# PE O-38:6

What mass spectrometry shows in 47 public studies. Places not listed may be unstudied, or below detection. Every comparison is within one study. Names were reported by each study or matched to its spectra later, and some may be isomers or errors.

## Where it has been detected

- blood plasma (Homo sapiens); 7 studies
- liver (Mus musculus); 7 studies
- heart (Mus musculus); 3 studies
- blood serum (Mus musculus); 3 studies
- skeletal muscle (Mus musculus); 2 studies
- peritoneal macrophages (Mus musculus); 2 studies
- bone marrow-derived macrophages (Mus musculus); 2 studies
- brain (Mus musculus); 2 studies
- uterine flush (Bos taurus); 1 study
- duodenum (Canis lupus familiaris); 1 study
- ileum (Canis lupus familiaris); 1 study
- colon (Canis lupus familiaris); 1 study
- skeletal muscle (Danio rerio); 1 study
- urine (Homo sapiens); 1 study
- kidney (Homo sapiens); 1 study
- bronchoalveolar lavage fluid (Homo sapiens); 1 study
- K562 cells (Homo sapiens); 1 study
- cerebrospinal fluid (Homo sapiens); 1 study
- liver (Homo sapiens); 1 study
- hepatocytes (Homo sapiens); 1 study
- HCT116 cells (Homo sapiens); 1 study
- brain organoids (Homo sapiens); 1 study
- HEK293T cells (Homo sapiens); 1 study
- blood serum (Homo sapiens); 1 study
- frontal cortex (Homo sapiens); 1 study
- juvenile whole animal (Metacarcinus magister); 1 study
- whole animal (Metacarcinus magister); 1 study
- brown adipose tissue (Mus musculus); 1 study
- epididymal white adipose tissue (Mus musculus); 1 study
- cecal contents (Mus musculus); 1 study
- proximal small intestine (Mus musculus); 1 study
- distal small intestine (Mus musculus); 1 study
- gastric antrum (Mus musculus); 1 study
- gastric corpus (Mus musculus); 1 study
- epididymal adipose tissue (Mus musculus); 1 study
- cerebral cortex (Mus musculus); 1 study
- blood serum (Mus musculus with Toxoplasma gondii); 1 study
- spinal cord (Mus musculus); 1 study
- blood plasma (Mus musculus); 1 study
- mPDAC1 cells (Mus musculus); 1 study
- pancreatic cancer cells (Mus musculus); 1 study
- blood serum (Rattus norvegicus); 1 study
- hippocampus (Rattus norvegicus); 1 study
- gastrocnemius muscle (Rattus norvegicus); 1 study
- kidney (Rattus norvegicus); 1 study
- blood plasma (Rattus norvegicus); 1 study

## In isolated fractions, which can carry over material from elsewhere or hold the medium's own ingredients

- corpus luteum, lipid droplets (Bos taurus); 1 study
- frontal cortex, extracellular vesicles (Homo sapiens); 1 study
- gastric antrum, isolated glands (Mus musculus); 1 study
- gastric corpus, isolated glands (Mus musculus); 1 study
- skeletal muscle, mitochondria (Mus musculus); 1 study

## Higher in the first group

- liver of male C57BL/6J mice; aged (112 weeks) vs young (8 weeks): 1.6-fold (n=5)
- KrasG12D; Trp53-null mouse pancreatic ductal adenocarcinoma cells (mPDAC1) cultured in RPMI-1640; lipid-depleted vs lipid-replete serum, in RPMI: 5-fold (n=3)

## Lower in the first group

- blood plasma of adult human donors; diabetic kidney disease vs healthy control: 1.5-fold (n=15)

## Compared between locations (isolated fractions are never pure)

- Mus musculus; bone marrow-derived macrophages vs resident peritoneal macrophages: 1.7-fold higher (n=6)